## Felis catus GLNA1 – Globin A1

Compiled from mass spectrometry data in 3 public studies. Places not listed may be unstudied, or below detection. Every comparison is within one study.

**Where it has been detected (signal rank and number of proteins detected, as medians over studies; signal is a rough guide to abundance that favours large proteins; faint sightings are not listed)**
• renal medulla  no. 21 of 2400 (1 study)
• blood  no. 5 of 55 (1 study)
• renal cortex  no. 60 of 2600 (1 study)
• brain  no. 120 of 1300 (1 study)